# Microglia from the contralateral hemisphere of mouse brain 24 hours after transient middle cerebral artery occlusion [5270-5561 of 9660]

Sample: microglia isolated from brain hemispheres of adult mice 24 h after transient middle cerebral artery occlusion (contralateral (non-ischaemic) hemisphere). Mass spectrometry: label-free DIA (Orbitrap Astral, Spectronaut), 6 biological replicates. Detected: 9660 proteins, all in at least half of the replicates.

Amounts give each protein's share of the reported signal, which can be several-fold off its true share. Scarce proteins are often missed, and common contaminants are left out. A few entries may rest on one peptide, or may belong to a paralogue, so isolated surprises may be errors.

rank	gene	protein_id	amount (ppm)
5270	Ifi211	P0DOV1	13
5271	Wars2	Q9CYK1	13
5272	Syt5	Q9R0N5	13
5273	Man1a1	P45700	13
5274	Pola2	P33611	13
5275	Dnajb2	Q9QYI5	13
5276	Wdr75	Q3U821	13
5277	Spryd7	Q3TFQ1	13
5278	Pphln1	Q8K2H1	13
5279	Sytl2	Q99N50	13
5280	Q91WE4	Q91WE4	13
5281	Ankrd54	Q91WK7	13
5282	Rmnd1	Q8CI78	13
5283	Etfrf1	Q91V16	13
5284	Rad9a	Q9Z0F6	13
5285	Plaat3	Q8R3U1	13
5286	Mnat1	P51949	13
5287	Ppat	Q8CIH9	13
5288	Nos3	P70313	13
5289	Rhoh	Q9D3G9	13
5290	Reps2	Q80XA6	13
5291	Gfod1	Q3UHD2	13
5292	Vma12	Q5SYH2	13
5293	Ly6h	Q9WUC3	13
5294	Atxn3	Q9CVD2	13
5295	Taok1	Q5F2E8	13
5296	Unc45a	Q99KD5	13
5297	Gria4	Q9Z2W8	13
5298	Ndel1	Q9ERR1	13
5299	Gnl1	P36916	13
5300	Smim8	Q9CQQ0	13
5301	Mobp	Q9D2P8	13
5302	Rhot2	Q8JZN7	13
5303	Prss42	Q8VIF2	13
5304	Ppox	P51175	13
5305	Mmtag2	Q99LX5	13
5306	Ccnd1	P25322	13
5307	Bcan	Q61361	13
5308	Sgtb	Q8VD33	13
5309	Dhfr	P00375	13
5310	Setd7	Q8VHL1	13
5311	Eif2b5	Q8CHW4	13
5312	Nme7	Q9QXL8	13
5313	Rab7b	Q8VEA8	13
5314	Pptc7	Q6NVE9	13
5315	E2f4	Q8R0K9	13
5316	Ehmt1	Q5DW34	13
5317	Llgl1	Q80Y17	13
5318	Gsk3a	Q2NL51	13
5319	Zfp36l1	P23950	13
5320	Tspan13	Q9D8C2	13
5321	Cxxc1	Q9CWW7	13
5322	Med11	Q9D8C6	13
5323	Ogfrl1	Q8VE52	13
5324	Mt2	P02798	13
5325	Mios	Q8VE19	13
5326	Pi4k2a	Q2TBE6	13
5327	Dnttip1	Q99LB0	13
5328	Wdr44	Q6NVE8	13
5329	Kat6a	Q8BZ21	13
5330	Vasn	Q9CZT5	13
5331	Znf598	Q80YR4	13
5332	Slc20a2	Q80UP8	13
5333	Znf800	Q0VEE6	13
5334	Ranbp9	P69566	13
5335	Cdc34	Q8CFI2	13
5336	Kbtbd8	Q3UQV5	13
5337	Pes1	Q9EQ61	13
5338	Ptk2	P34152	13
5339	Morf4l1	P60762	13
5340	Smox	Q99K82	13
5341	Scg5	P12961	13
5342	Dctpp1	Q9QY93	13
5343	Csgalnact2	Q8C1F4	13
5344	Rnf167	Q91XF4	13
5345	Ofd1	Q80Z25	13
5346	Kif3b	Q61771	13
5347	Tdp2	Q9JJX7	13
5348	Trafd1	Q3UDK1	13
5349	Gstz1	Q9WVL0	13
5350	Upp1	P52624	13
5351	Ttc4	Q8R3H9	13
5352	Cd38	P56528	13
5353	Nectin2	P32507	13
5354	Mcf2l	Q64096	13
5355	Brd3	Q8K2F0	13
5356	Snrnp48	Q9D361	13
5357	Chst14	Q80V53	13
5358	Kat2b	Q9JHD1	13
5359	Top2b	Q64511	13
5360	Wfs1	P56695	13
5361	Anks1b	Q8BIZ1	13
5362	Slc5a3	Q9JKZ2	13
5363	Lrmda	Q9D9B4	13
5364	Cep170b	Q80U49	13
5365	Pdlim1	O70400	13
5366	Ccdc171	E9Q1U1	13
5367	Mcm3ap	Q9WUU9	13
5368	Sh3bp2	Q06649	13
5369	Atf2	P16951	13
5370	Gab2	Q9Z1S8	13
5371	Sec14l2	Q99J08	13
5372	Atp13a5	Q3TYU2	13
5373	Ints2	Q80UK8	13
5374	Slc25a25	A2ASZ8	13
5375	Gabarap	Q9DCD6	13
5376	R3hcc1	Q8BSI6	13
5377	Lrch4	Q921G6	13
5378	Ehbp1	Q69ZW3	13
5379	Atpaf1	Q811I0	13
5380	Gtf3c2	Q8BL74	13
5381	Crygn	Q8VHL5	13
5382	Slc25a36	Q922G0	13
5383	COA4	Q8BT51	13
5384	Pias2	Q8C5D8	13
5385	Ric8a	Q3TIR3	13
5386	Alkbh6	Q8K2U2	13
5387	Slc18b1	D3Z5L6	13
5388	Mlxipl	Q99MZ3	13
5389	Msantd4	Q91YU3	13
5390	Ndc1	Q8VCB1	13
5391	Kdm2a	P59997	13
5392	Osbpl10	S4R1M9	13
5393	Pex12	Q8VC48	13
5394	Ccdc178	Q8CDV0	13
5395	Plcb1	Q9Z1B3	13
5396	Q8K2W9	Q8K2W9	13
5397	Col12a1	Q60847	13
5398	Sco2	Q8VCL2	12
5399	Igsf3	Q6ZQA6	12
5400	Xpo6	Q924Z6	12
5401	Ppig	A2AR02	12
5402	Abcf3	Q8K268	12
5403	Lmbrd2	Q8C561	12
5404	Wls	Q6DID7	12
5405	Jtb	O88824	12
5406	Lrrc20	Q8CI70	12
5407	Vcpip1	Q8CDG3	12
5408	Pdp1	Q3UV70	12
5409	Mrps25	Q9D125	12
5410	Nsmce1	Q9D720	12
5411	Mrpl3	Q99N95	12
5412	Arl15	Q8BGR6	12
5413	Tsc22d3	Q9Z2S7	12
5414	Ski	Q60698	12
5415	Myo1g	Q5SUA5	12
5416	Mthfd2	P18155	12
5417	Ptpra	P18052	12
5418	Habp4	Q9JKS5	12
5419	Rbpms2	Q8VC52	12
5420	Mrpl57	Q9CQF8	12
5421	Dlg3	P70175	12
5422	Scyl2	Q8CFE4	12
5423	Slc38a7	Q8BWH0	12
5424	Dhcr7	O88455	12
5425	Khnyn	Q80U38	12
5426	Rsl1d1	Q8BVY0	12
5427	Prkrip1	Q9CWV6	12
5428	Hapln1	Q9QUP5	12
5429	Tprkb	Q8QZZ7	12
5430	Pter	Q60866	12
5431	Taco1	Q8K0Z7	12
5432	Igsf9b	E9PZ19	12
5433	Larp7	Q05CL8	12
5434	Flot1	O08917	12
5435	Txnrd3	Q99MD6	12
5436	Snx11	Q91WL6	12
5437	Specc1l	Q2KN98	12
5438	Casp9	Q8C3Q9	12
5439	Bco2	Q99NF1	12
5440	Lrp8	Q924X6	12
5441	Sap30	O88574	12
5442	Xrcc1	Q60596	12
5443	Kansl1	Q80TG1	12
5444	Abhd4	Q8VD66	12
5445	Chm	Q9QXG2	12
5446	Ints8	Q80V86	12
5447	Znrf2	Q71FD5	12
5448	Tmem72	Q8C3K5	12
5449	Ophn1	Q99J31	12
5450	Ctu1	Q99J10	12
5451	Nfya	P23708	12
5452	Pitpnm1	O35954	12
5453	Htatip2	Q9Z2G9	12
5454	Clcn3	P51791	12
5455	Ei24	Q61070	12
5456	Mmab	Q9D273	12
5457	Hmg20a	Q9DC33	12
5458	Fut11	Q8BHC9	12
5459	Daam2	Q80U19	12
5460	Mta3	Q924K8	12
5461	Bnip3l	Q9Z2F7	12
5462	Tgfbrap1	Q3UR70	12
5463	Glt8d1	Q6NSU3	12
5464	Ltbp4	Q8K4G1	12
5465	Isg15	Q64339	12
5466	Rbms2	Q8VC70	12
5467	Pomgnt1	Q91X88	12
5468	Nr2f6	P43136	12
5469	Dap3	Q9ER88	12
5470	Dpp8	Q80YA7	12
5471	Arap1	Q4LDD4	12
5472	Ptcd3	Q14C51	12
5473	Lpcat1	Q3TFD2	12
5474	Hemk2	Q6SKR2	12
5475	Pwp2	Q8BU03	12
5476	Msrb3	Q8BU85	12
5477	Trim14	Q8BVW3	12
5478	Fblim1	Q71FD7	12
5479	Efl1	Q8C0D5	12
5480	Slc49a4	Q8BFQ6	12
5481	Gtf2h2	Q9JIB4	12
5482	Nubp1	Q9R060	12
5483	Fez2	Q6TYB5	12
5484	Utp14a	Q640M1	12
5485	Polb	Q8K409	12
5486	Mul1	Q8VCM5	12
5487	Slc9a8	Q8R4D1	12
5488	Znf516	Q7TSH3	12
5489	Supt7l	Q9CZV5	12
5490	Nsmce3	Q9CPR8	12
5491	Uqcr11	Q9CPX8	12
5492	Tmem223	Q9CQE2	12
5493	Tns2	Q8CGB6	12
5494	Phf10	Q9D8M7	12
5495	Tuba1c	P68373	12
5496	Npnt	Q91V88	12
5497	Mau2	Q9D2X5	12
5498	Rsph4a	Q8BYM7	12
5499	Mthfr	Q9WU20	12
5500	Fiz1	Q9WTJ4	12
5501	Pi4kb	Q8BKC8	12
5502	Mcm2	P97310	12
5503	Itfg2	Q91WI7	12
5504	Rab11fip4	Q8BQP8	12
5505	Usp19	Q3UJD6	12
5506	Mcm6	P97311	12
5507	Slc22a8	O88909	12
5508	Abhd17b	Q7M759	12
5509	Epm2aip1	Q8VEH5	12
5510	Acsbg1	Q99PU5	12
5511	Rhbdf2	Q80WQ6	12
5512	Mcl1	P97287	12
5513	Fdx2	Q9CPW2	12
5514	Far1	Q922J9	12
5515	Mad2l1bp	Q9DCX1	12
5516	Ric8b	Q80XE1	12
5517	Dicer1	Q8R418	12
5518	Phlda3	Q9WV95	12
5519	Rrp15	Q9CYX7	12
5520	Dynlrb2	Q9DAJ5	12
5521	Ndst1	Q3UHN9	12
5522	Atl2	Q6PA06	12
5523	Vps52	Q8C754	12
5524	Cd99	Q8VCN6	12
5525	Trmt1	Q3TX08	12
5526	Hbs1l	Q69ZS7	12
5527	Tysnd1	Q9DBA6	12
5528	Nfkb2	Q9WTK5	12
5529	Pisd	Q8BSF4	12
5530	Lacc1	Q8BZT9	12
5531	Ints4	Q8CIM8	12
5532	Trim13	Q9CYB0	12
5533	Chmp7	Q8R1T1	12
5534	Osbpl1a	Q91XL9	12
5535	Pigw	Q8C398	12
5536	Aldob	Q91Y97	12
5537	Ythdc2	B2RR83	12
5538	Med22	Q62276	12
5539	Uqcc3	Q8K2T4	12
5540	Ly6c2	P0CW03	12
5541	Naa25	Q8BWZ3	12
5542	Ifit3	Q64345	12
5543	Alg12	Q8VDB2	12
5544	Tex2	Q6ZPJ0	12
5545	Lig3	P97386	12
5546	Inpp5b	Q8K337	12
5547	Glmp	Q9JHJ3	12
5548	Rragc	Q99K70	12
5549	Slc30a9	Q5IRJ6	12
5550	Txndc15	Q6P6J9	12
5551	Galnt6	Q8C7U7	12
5552	Aarsd1	Q3THG9	12
5553	Vcan	Q62059	12
5554	Exoc6	Q8R313	12
5555	Smpdl3b	P58242	12
5556	Mbtps2	Q8CHX6	12
5557	Sos2	Q02384	12
5558	Kyat1	Q8BTY1	12
5559	Rnaseh1	O70338	12
5560	Vamp4	O70480	12
5561	Nmnat1	Q9EPA7	12